**Snrpa1 Small nuclear ribonucleoprotein polypeptide A', Rattus norvegicus [D3ZZR5]**

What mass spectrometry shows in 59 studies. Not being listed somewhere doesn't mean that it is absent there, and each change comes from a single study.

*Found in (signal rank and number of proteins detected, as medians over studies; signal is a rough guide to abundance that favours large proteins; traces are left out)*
  R28 cells | #320 of 4200 (1 study)
  heart primordium | #520 of 7200 (1 study)
  primitive heart tube | #680 of 7100 (1 study)
  atrial cardiomyocytes | #900 of 4400 (1 study)
  INS-1E cells | #1200 of 6300 (2 studies, 1100 to 1300)
  astrocytes | #920 of 3700 (1 study)
  cerebellum molecular layer | #1100 of 5100 (1 study)
  glomerulus | #1300 of 6200 (1 study)
  thymus | #1000 of 3800 (1 study)
  testis | #1100 of 4400 (2 studies, 1000 to 1200)
  NR8383 cells | #1300 of 6000 (1 study)
  cultured neuronal cells | #1400 of 6300 (1 study)
  lung | #1500 of 7600 (2 studies, 1400 to 1600)
  PC12 cells | #1100 of 3700 (2 studies, 1100 to 1200)
  oligodendrocyte precursor cells | #1100 of 3400 (1 study)
  submandibular gland | #1300 of 4700 (1 study)
  cardiomyocytes | #1400 of 4700 (2 studies, 1000 to 1700)
  kidney tubules | #1600 of 5900 (1 study)
  prostate | #1300 of 3900 (1 study)
  ovary | #1000 of 2400 (1 study)
  kidney | #1900 of 7300 (3 studies, 1700 to 2800)
  spinal cord | #1800 of 6700 (2 studies, 1600 to 2000)
  cerebral cortex | #1400 of 3900 (1 study)
  RCS cells | #1300 of 3400 (1 study)
  cerebellar white matter | #1600 of 4900 (1 study)
  bone marrow mesenchymal stromal cells | #2000 of 7300 (1 study)
  cochlea | #1200 of 2000 (1 study)
  Sertoli cells | #1700 of 4400 (1 study)
  skeletal muscle | #1600 of 3400 (1 study)
  INS-1 cells | #2000 of 5000 (1 study)
  cortical neurons | #1900 of 4700 (1 study)
  liver | #1700 of 3700 (7 studies, 1400 to 2400)
  spermatids | #1900 of 4200 (1 study)
  frontal cortex | #2500 of 6700 (1 study)
  spermatocytes | #2000 of 4300 (1 study)
  right atrium | #2300 of 5700 (1 study)
  left atrium | #2400 of 5600 (1 study)
  hippocampus | #2700 of 6800 (4 studies, 2100 to 3400)
  neurointermediate lobe of pituitary | #2900 of 7400 (2 studies, 1900 to 3800)
  trigeminal ganglion | #2500 of 4800 (1 study)
  heart left ventricle | #2200 of 3600 (2 studies, 2100 to 2300)
  left ventricle | #2600 of 5400 (1 study)
  right ventricle | #2700 of 5300 (1 study)
  brain | #3000 of 6100 (2 studies, 2500 to 3400)
  heart | #2700 of 4600 (5 studies, 2400 to 3100)
  medial amygdala | #3200 of 4500 (1 study)

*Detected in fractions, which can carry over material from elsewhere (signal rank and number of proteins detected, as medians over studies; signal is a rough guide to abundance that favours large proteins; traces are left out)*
  forebrain, nucleus | #130 of 850 (1 study)
  INS-1E cells, nucleus | #560 of 9300 (1 study)
  INS-1E cells, membranes | #860 of 9300 (1 study)
  liver, microsomes | #1500 of 5400 (1 study)

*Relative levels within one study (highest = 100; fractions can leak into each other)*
  testis 100, lung 61, kidney 52, skeletal muscle 50
  fractions of INS-1E cells: nucleus 100, membranes 35, whole 22, cytoplasm 4

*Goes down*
  membrane-enriched fraction of rat L6 myoblast cell line differentiated into myotubes | 3 days of differentiation vs undifferentiated myoblasts | 1.4× (n=3)

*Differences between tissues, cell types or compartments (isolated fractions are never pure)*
  Rattus norvegicus INS-1E cells | cytoplasm vs total lysate | 6.8× lower (n=3)
  Rattus norvegicus INS-1E cells | nucleus vs total lysate | 4.1× higher (n=3)
  Rattus norvegicus | testis vs kidney | 2× higher (n=4)
  Rattus norvegicus | testis vs liver | 1.8× higher (n=3)